# MCTP6, Multiple C2 domain and transmembrane region protein 6 in Arabidopsis thaliana [Q9SKA3]

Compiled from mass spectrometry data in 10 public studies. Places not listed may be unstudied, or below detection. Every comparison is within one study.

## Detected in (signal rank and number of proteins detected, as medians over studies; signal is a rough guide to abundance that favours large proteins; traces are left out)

• seed: #2700 of 7800 (1 study)
• whole plant: #3300 of 8500 (2 studies, 2900 to 3700)
• shoot: #2800 of 4800 (2 studies, 2100 to 3600)

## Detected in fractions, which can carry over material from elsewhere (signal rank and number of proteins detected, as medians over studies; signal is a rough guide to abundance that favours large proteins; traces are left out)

• leaf, cell wall: #52 of 2300 (1 study)
• seed, monosomes: #880 of 6300 (1 study)
• seed, polysomes: #1900 of 6400 (1 study)

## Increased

• 8 h high light vs normal light, in deg1 mutant, in leaves of 5-week-old Arabidopsis thaliana Col-0 plants: 2.9× (n=4)
• Cvi-0 vs Col-0, imbibed seeds, monosomal fraction, in seeds of Arabidopsis thaliana accession Cvi-0 vs seeds of Arabidopsis thaliana accession Col-0: 3× (n=3)
• nitrogen starvation vs control with nitrogen, in atg7 knockout, in Arabidopsis thaliana plants: 2.1× (n=4)

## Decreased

• imbibed (48 h) vs after-ripened seeds, monosomal fraction, in seeds of Arabidopsis thaliana accession Col-0: 4.9× (n=3)

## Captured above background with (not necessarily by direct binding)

• AHA-labelled click enrichment vs no-AHA control, in click-enriched newly synthesized proteins from Arabidopsis thaliana seedlings: 2.8× (n=4)

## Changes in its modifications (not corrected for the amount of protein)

• K61 ubiquitination (K-ε-GG) (Q9SKA3): dexamethasone (10 µM, 6 h, VND7 induction) vs mock, in VND7-VP16-GR line, in 10-day-old Arabidopsis thaliana seedlings: 2.2× lower (n=4)